Title: aroA 3-phosphoshikimate 1-carboxyvinyltransferase, Proteus mirabilis

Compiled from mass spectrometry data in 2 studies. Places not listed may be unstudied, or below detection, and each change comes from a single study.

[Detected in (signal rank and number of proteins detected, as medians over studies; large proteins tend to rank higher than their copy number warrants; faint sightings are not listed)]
• biofilm (Proteus mirabilis with Escherichia coli): #350 of 5300 (1 study)
• biofilm (Proteus mirabilis with Escherichia coli with Enterococcus faecalis): #400 of 5700 (1 study)
• biofilm (Proteus mirabilis with Enterococcus faecalis): #400 of 5000 (1 study)
• cultured cells: #660 of 1700 (1 study)